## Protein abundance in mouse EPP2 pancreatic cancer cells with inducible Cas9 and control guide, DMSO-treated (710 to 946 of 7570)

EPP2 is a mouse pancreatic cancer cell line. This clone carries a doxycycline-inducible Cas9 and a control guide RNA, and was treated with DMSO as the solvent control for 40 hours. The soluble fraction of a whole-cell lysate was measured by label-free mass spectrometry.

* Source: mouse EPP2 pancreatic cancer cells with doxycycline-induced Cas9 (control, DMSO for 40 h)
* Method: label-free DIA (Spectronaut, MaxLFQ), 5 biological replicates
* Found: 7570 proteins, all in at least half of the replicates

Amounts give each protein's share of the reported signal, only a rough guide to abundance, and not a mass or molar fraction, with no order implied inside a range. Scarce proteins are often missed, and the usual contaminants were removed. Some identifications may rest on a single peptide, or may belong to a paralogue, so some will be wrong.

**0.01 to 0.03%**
* Acetoacetyl-CoA synthetase (Aacs)
* Acetyl-CoA carboxylase 1 (Acaca)
* Apoptotic chromatin condensation inducer in the nucleus (Acin1)
* Actin-like protein 6A (Actl6a)
* Alpha-actinin-1 (Actn1)
* Beta-centractin (Actr1b)
* AHNAK nucleoprotein 2 (Ahnak2)
* Apoptosis-inducing factor 1, mitochondrial (Aifm1)
* Aminoacyl tRNA synthase complex-interacting multifunctional protein 2 (Aimp2)
* Aldo-keto reductase family 1 member A1 (Akr1a1)
* 4-trimethylaminobutyraldehyde dehydrogenase (Aldh9a1)
* Annexin A4 (Anxa4)
* AP-2 complex subunit beta (Ap2b1)
* AP-2 complex subunit mu (Ap2m1)
* Rho GTPase-activating protein 1 (Arhgap1)
* Rho guanine nucleotide exchange factor 1 (Arhgef1)
* AT-rich interactive domain-containing protein 1A (Arid1a)
* cAMP-regulated phosphoprotein 19 (Arpp19)
* Sarcoplasmic/endoplasmic reticulum calcium ATPase 2 (Atp2a2)
* ATP synthase F(0) complex subunit j, mitochondrial (Atp5mj)
* Ataxin-10 (Atxn10)
* Ataxin-2-like protein (Atxn2l)
* Branched-chain-amino-acid aminotransferase, cytosolic (Bcat1)
* Bcl-2-associated transcription factor 1 (Bclaf1)
* Calmodulin-1 (Calm1/Calm2/Calm3)
* Cell division cycle and apoptosis regulator protein 1 (Ccar1)
* Cell division cycle 5-like protein (Cdc5l)
* Cyclin-dependent kinase 18 (Cdk18)
* Craniofacial development protein 1 (Cfdp1)
* Cofilin-2 (Cfl2)
* Chromodomain-helicase-DNA-binding protein 4 (Chd4)
* Cytoskeleton-associated protein 5 (Ckap5)
* Chloride intracellular channel protein 4 (Clic4)
* CCR4-NOT transcription complex subunit 1 (Cnot1)
* Coatomer subunit beta (Copb1)
* Coatomer subunit gamma-1 (Copg1)
* COP9 signalosome complex subunit 3 (Cops3)
* COP9 signalosome complex subunit 7a (Cops7a)
* Coatomer subunit zeta-1 (Copz1)
* Copine-3 (Cpne3)
* Casein kinase II subunit beta (Csnk2b)
* Cytoplasmic FMR1-interacting protein 1 (Cyfip1)
* Discoidin, CUB and LCCL domain-containing protein 2 (Dcbld2)
* ATP-dependent RNA helicase DDX19A (Ddx19a)
* Probable ATP-dependent RNA helicase DDX27 (Ddx27)
* ATP-dependent RNA helicase DDX42 (Ddx42)
* Probable ATP-dependent RNA helicase DDX46 (Ddx46)
* Probable ATP-dependent RNA helicase DDX47 (Ddx47)
* Probable ATP-dependent RNA helicase DDX59 (Ddx59)
* Dihydrofolate reductase (Dhfr)
* Exosome complex exonuclease RRP44 (Dis3)
* DnaJ homolog subfamily A member 2 (Dnaja2)
* DnaJ homolog subfamily C member 8 (Dnajc8)
* Dynamin-1-like protein (Dnm1l)
* Dynamin-2 (Dnm2)
* DNA (cytosine-5)-methyltransferase 1 (Dnmt1)
* Aspartyl aminopeptidase (Dnpep)
* Developmentally-regulated GTP-binding protein 2 (Drg2)
* Dynein light chain 1, cytoplasmic (Dynll1)
* Proteasome adapter and scaffold protein ECM29 (Ecpas)
* Eukaryotic translation elongation factor 1 epsilon-1 (Eef1e1)
* EH domain-containing protein 1 (Ehd1)
* Eukaryotic translation initiation factor 1 (Eif1)
* Eukaryotic translation initiation factor 1A (Eif1a)
* Translation initiation factor eIF2B subunit epsilon (Eif2b5)
* Eukaryotic translation initiation factor 3 subunit M (Eif3m)
* Eukaryotic translation initiation factor 5B (Eif5b)
* Zinc phosphodiesterase ELAC protein 2 (Elac2)
* Elongin-B (Elob)
* Elongin-C (Eloc)
* Elongator complex protein 1 (Elp1)
* Endoplasmic reticulum resident protein 29 (Erp29)
* Protein FAM162A (Fam162a)
* Phenylalanine--tRNA ligase alpha subunit (Farsa)
* Far upstream element (FUSE) binding protein 3 (Fubp3)
* RNA-binding protein FXR1 (Fxr1)
* RNA-binding protein FXR2 (Fxr2)
* Ras GTPase-activating protein-binding protein 2 (G3bp2)
* Stalled ribosome sensor GCN1 (Gcn1)
* Gem-associated protein 5 (Gemin5)
* Elongation factor G, mitochondrial (Gfm1)
* Predicted gene 6871 (Gm6871)
* Guanine nucleotide-binding protein G(I)/G(S)/G(T) subunit beta-2 (Gnb2)
* Guanine nucleotide-binding protein-like 1 (Gnl1)
* Glycerol-3-phosphate dehydrogenase, mitochondrial (Gpd2)
* COP9 signalosome complex subunit 1 (Gps1)
* Eukaryotic peptide chain release factor GTP-binding subunit ERF3B (Gspt2)
* Hydroxyacyl-coenzyme A dehydrogenase, mitochondrial (Hadh)
* Host cell factor 1 (Hcfc1)
* High mobility group protein B3 (Hmgb3)
* Hydroxymethylglutaryl-CoA synthase, cytoplasmic (Hmgcs1)
* 3-hydroxyacyl-CoA dehydrogenase type-2 (Hsd17b10)
* Very-long-chain 3-oxoacyl-CoA reductase (Hsd17b12)
* Peroxisomal multifunctional enzyme type 2 (Hsd17b4)
* E3 ubiquitin-protein ligase HUWE1 (Huwe1)
* Isopentenyl-diphosphate Delta-isomerase 1 (Idi1)
* Insulin-like growth factor 2 mRNA-binding protein 2 (Igf2bp2)
* Importin-4 (Ipo4)
* Interferon regulatory factor 2-binding protein 1 (Irf2bp1)
* Jupiter microtubule associated homolog 2 (Jpt2)
* Importin subunit alpha-4 (Kpna3)
* Keratin, type I cytoskeletal 18 (Krt18)
* Laminin subunit beta-1 (Lamb1)
* Laminin subunit gamma-1 (Lamc1)
* La-related protein 4 (Larp4)
* Delta(14)-sterol reductase LBR (Lbr)
* Galectin-3 (Lgals3)
* Leucine-rich repeat-containing protein 47 (Lrrc47)
* U6 snRNA-associated Sm-like protein LSm6 (Lsm6)
* Leukotriene A-4 hydrolase (Lta4h)
* Mitotic spindle assembly checkpoint protein MAD2A (Mad2l1)
* Methionine adenosyltransferase 2 subunit beta (Mat2b)
* DNA replication licensing factor MCM6 (Mcm6)
* NAD-dependent malic enzyme, mitochondrial (Me2)
* Protein N-lysine methyltransferase METTL21A (Mettl21A)
* Mannosyl-oligosaccharide glucosidase (Mogs)
* DNA mismatch repair protein Msh2 (Msh2)
* Protein LYRIC (Mtdh)
* Exosome RNA helicase MTR4 (Mtrex)
* Myelin expression factor 2 (Myef2)
* MYG1 exonuclease (Myg1)
* Myoferlin (Myof)
* Nucleosome assembly protein 1-like 4 (Nap1l4)
* Alpha-soluble NSF attachment protein (Napa)
* Non-SMC condensin I complex, subunit G (Ncapg)
* Condensin complex subunit 2 (Ncaph)
* Nebulette (Nebl)
* Glycylpeptide N-tetradecanoyltransferase 1 (Nmt1)
* 28S rRNA (cytosine-C(5))-methyltransferase (Nop2)
* Nucleolar protein 56 (Nop56)
* Nucleolar protein 58 (Nop58)
* Puromycin-sensitive aminopeptidase (Npepps)
* Nardilysin (Nrdc)
* NSFL1 cofactor p47 (Nsfl1c)
* Nucleoporin 205 (Nup205)
* 2-oxoglutarate dehydrogenase complex component E1 (Ogdh)
* Ubiquitin thioesterase OTUB1 (Otub1)
* Succinyl-CoA:3-ketoacid coenzyme A transferase 1, mitochondrial (Oxct1)
* Platelet-activating factor acetylhydrolase IB subunit beta (Pafah1b1)
* Platelet-activating factor acetylhydrolase IB subunit alpha2 (Pafah1b2)
* Poly [ADP-ribose] polymerase 1 (Parp1)
* Protein PBDC1 (Pbdc1)
* Phosphoenolpyruvate carboxykinase [GTP], mitochondrial (Pck2)
* Pyruvate dehydrogenase E1 component subunit beta, mitochondrial (Pdhb)
* Protein disulfide-isomerase A4 (Pdia4)
* PDZ and LIM domain protein 1 (Pdlim1)
* PDZ and LIM domain protein 7 (Pdlim7)
* Pescadillo homolog (Pes1)
* Peptidyl-prolyl cis-trans isomerase NIMA-interacting 1 (Pin1)
* Placenta-specific gene 8 protein (Plac8)
* Proteolipid protein 2 (Plp2)
* DNA-directed RNA polymerases I and III subunit RPAC1 (Polr1c)
* DNA-directed RNA polymerases I, II, and III subunit RPABC1 (Polr2e)
* Thioredoxin-dependent peroxide reductase, mitochondrial (Prdx3)
* Protein arginine N-methyltransferase 5 (Prmt5)
* U4/U6 small nuclear ribonucleoprotein Prp31 (Prpf31)
* Pre-mRNA-processing factor 6 (Prpf6)
* Protein PRRC2C (Prrc2c)
* Protein prune homolog 2 (Prune2)
* 26S proteasome non-ATPase regulatory subunit 4 (Psmd4)
* 26S proteasome non-ATPase regulatory subunit 5 (Psmd5)
* 26S proteasome non-ATPase regulatory subunit 6 (Psmd6)
* 26S proteasome non-ATPase regulatory subunit 7 (Psmd7)
* 26S proteasome non-ATPase regulatory subunit 8 (Psmd8)
* Peptidyl-tRNA hydrolase 2, mitochondrial (Ptrh2)
* Poly(U)-binding-splicing factor PUF60 (Puf60)
* Pseudouridylate synthase 7 homolog (Pus7)
* Ras-related protein Rab-11B (Rab11b)
* Ras-related protein Rab-14 (Rab14)
* Ras-related protein Rab-18 (Rab18)
* Ras-related protein Rab-5C (Rab5c)
* E3 SUMO-protein ligase RanBP2 (Ranbp2)
* Ribonucleoprotein PTB-binding 1 (Raver1)
* RNA-binding protein 14 (Rbm14)
* RNA-binding protein 25 (Rbm25)
* Transforming protein RhoA (Rhoa)
* mRNA cap guanine-N(7) methyltransferase (Rnmt)
* Replication protein A 70 kDa DNA-binding subunit (Rpa1)
* Ribosomal protein eL22-like 1 (Rpl22l1)
* Dolichyl-diphosphooligosaccharide--protein glycosyltransferase subunit 1 (Rpn1)
* Small ribosomal subunit protein uS14 (Rps29)
* Ribosomal L1 domain-containing protein 1 (Rsl1d1)
* RNA transcription, translation and transport factor protein (RTRAF)
* Protein S100-A10 (S100a10)
* Deoxynucleoside triphosphate triphosphohydrolase SAMHD1 (Samhd1)
* Ribosome maturation protein SBDS (Sbds)
* Protein transport protein Sec31A (Sec31a)
* Protein transport protein Sec61 subunit beta (Sec61b)
* Septin-11 (Septin11)
* Splicing factor 1 (Sf1)
* Splicing factor 3A subunit 3 (Sf3a3)
* Superkiller complex protein 8 (Skic8)
* STE20-like serine/threonine-protein kinase (Slk)
* SWI/SNF-related matrix-associated actin-dependent regulator of chromatin subfamily A member 5 (Smarca5)
* Structural maintenance of chromosomes protein 1A (Smc1a)
* Structural maintenance of chromosomes protein 2 (Smc2)
* Structural maintenance of chromosomes protein 3 (Smc3)
* Structural maintenance of chromosomes protein 4 (Smc4)
* Spermine synthase (Sms)
* U1 small nuclear ribonucleoprotein C (Snrpc)
* NHP2-like protein 1 (Snu13)
* SNW domain-containing protein 1 (Snw1)
* Sorting nexin-9 (Snx9)
* Superoxide dismutase [Cu-Zn] (Sod1)
* Sequestosome-1 (Sqstm1)
* Serine/arginine-rich splicing factor 10 (Srsf10)
* Translocon-associated protein subunit gamma (Ssr3)
* Succinate--CoA ligase [ADP/GDP-forming] subunit alpha, mitochondrial (Suclg1)
* Succinate--CoA ligase [GDP-forming] subunit beta, mitochondrial (Suclg2)
* Tubulin-folding cofactor B (Tbcb)
* Transcription elongation factor A protein 1 (Tcea1)
* Transferrin receptor protein 1 (Tfrc)
* Mitochondrial import inner membrane translocase subunit Tim13 (Timm13)
* Transmembrane protein 205 (Tmem205)
* Nucleoprotein TPR (Tpr)
* Transformer-2 protein homolog alpha (Tra2a)
* Pachytene checkpoint protein 2 homolog (Trip13)
* Trypsin 10 (Try10)
* Translin (Tsn)
* Tubulin beta-4A chain (Tubb4a)
* Twinfilin-1 (Twf1)
* Splicing factor U2AF 35 kDa subunit (U2af1)
* U2 snRNP-associated SURP motif-containing protein (U2surp)
* Ubiquitin-associated protein 2-like (Ubap2l)
* Ubiquitin-conjugating enzyme E2 L3 (Ube2l3)
* Cytochrome b-c1 complex subunit 1, mitochondrial (Uqcrc1)
* Ubiquitin carboxyl-terminal hydrolase 10 (Usp10)
* Ubiquitin carboxyl-terminal hydrolase 7 (Usp7)
* Prefoldin subunit 3 (Vbp1)
* WD repeat-containing protein 18 (Wdr18)
* Xaa-Pro aminopeptidase 1 (Xpnpep1)
* Exportin-5 (Xpo5)
* 5'-3' exoribonuclease 2 (Xrn2)
* Tyrosine--tRNA ligase, cytoplasmic (Yars1)
* Zinc finger CCHC domain-containing protein 10 (Zcchc10)
* BUB3-interacting and GLEBS motif-containing protein ZNF207 (Znf207)
* Zyxin (Zyx)